== PBANKA_0712200, BEM46-like protein, putative in Plasmodium berghei ==

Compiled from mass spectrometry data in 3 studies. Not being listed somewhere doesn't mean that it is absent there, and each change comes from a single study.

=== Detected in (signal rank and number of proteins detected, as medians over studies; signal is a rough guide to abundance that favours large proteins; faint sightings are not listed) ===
zygotes; rank 600 of 1200 (1 study)
salivary gland (Anopheles gambiae with Plasmodium berghei); rank 1000 of 3000 (1 study)
schizonts; rank 860 of 1800 (1 study)

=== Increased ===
Plasmodium berghei infection vs uninfected, in salivary glands of adult female Anopheles gambiae mosquitoes: quantified only in P. berghei infected (n=3)